Metabolites in spent medium of axenic Phaeodactylum tricornutum cultures three days after inoculation (HILIC, negative mode)

Spent medium was collected from bacteria-free cultures of the diatom Phaeodactylum tricornutum three days after inoculation. It was concentrated by solid-phase extraction and analysed in negative ion mode. Compounds that algae release into the surrounding water can serve as food or signals for associated bacteria.

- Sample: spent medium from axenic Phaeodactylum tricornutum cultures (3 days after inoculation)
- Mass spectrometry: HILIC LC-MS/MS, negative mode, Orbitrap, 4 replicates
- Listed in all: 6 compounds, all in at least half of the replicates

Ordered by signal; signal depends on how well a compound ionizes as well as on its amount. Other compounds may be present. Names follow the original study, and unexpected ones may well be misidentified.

- Lumichrome
- 4-Hydroxybenzoic acid
- Indole-3-acetic acid
- Adenine
- Dethiobiotin
- 4-Pyridoxic acid

Lumichrome, a breakdown product of riboflavin, and 4-hydroxybenzoic acid give the strongest signals. The auxin indole-3-acetic acid is also detected. Signal intensities of different compounds do not translate directly into relative amounts.